**Monocarboxylate transporter 1 (B4E106), Homo sapiens**

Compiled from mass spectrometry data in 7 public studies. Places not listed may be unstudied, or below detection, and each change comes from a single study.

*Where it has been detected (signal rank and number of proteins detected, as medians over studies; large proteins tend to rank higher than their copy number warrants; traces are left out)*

kidney organoids  #560 of 4200 (1 study)
heart  #1200 of 2800 (1 study)
gingival fibroblasts (Homo sapiens with Human alphaherpesvirus 1)  #1900 of 5200 (1 study)
colon mucosa  #1900 of 3300 (1 study)

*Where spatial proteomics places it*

plasma membrane  HEK293 cells

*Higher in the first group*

day 12 of hepatogenic differentiation vs day 0 undifferentiated [human induced pluripotent stem cells undergoing hepatogenic differentiation]: 1.6× (n=4)

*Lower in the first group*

HSV-1 infection 36 h vs 0 h [human gingival fibroblasts cultured in vitro]: 1.6× (n=3)
HSV-1 infection 48 h vs 0 h [human gingival fibroblasts cultured in vitro]: 1.6× (n=3)
HSV-1 infection 72 h vs 0 h [human gingival fibroblasts cultured in vitro]: 1.7× (n=3)
day 34 vs day 22 of differentiation [kidney organoids differentiated from human induced pluripotent stem cells]: 4× (n=3)

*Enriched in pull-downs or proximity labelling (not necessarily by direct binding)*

wild-type NOD2 pull-down vs RFP control [anti-FLAG pull-downs from human HEK293T cells expressing FLAG-tagged constructs]: quantified only in WT NOD2 (n=3)
NOD2 p.E54K pull-down vs RFP control [anti-FLAG pull-downs from human HEK293T cells expressing FLAG-tagged constructs]: quantified only in NOD2 E54K (n=3)
NOD2 p.L1007fsX1008 pull-down vs RFP control [anti-FLAG pull-downs from human HEK293T cells expressing FLAG-tagged constructs]: quantified only in NOD2 L1007fs (n=3)